**Danio rerio si:dkey-276j7.1 – Si:dkey-276j7.1 [E7FD23]**

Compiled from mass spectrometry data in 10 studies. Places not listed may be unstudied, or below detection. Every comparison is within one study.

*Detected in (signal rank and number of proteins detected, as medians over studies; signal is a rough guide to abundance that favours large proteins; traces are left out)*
telencephalon  #60 of 420 (2 studies, 32 to 88)
tectum and habenula  #160 of 720 (1 study)
medulla oblongata  #210 of 580 (1 study)
eye  #630 of 2700 (1 study)
embryo  #830 of 2700 (2 studies, 680 to 990)
sperm  #1400 of 4700 (1 study)
PAC2 cells  #2300 of 6400 (1 study)
larval trunk  #2400 of 5700 (1 study)
atrium  #2700 of 5300 (1 study)
ventricle  #3000 of 5000 (1 study)
liver  #3600 of 5200 (1 study)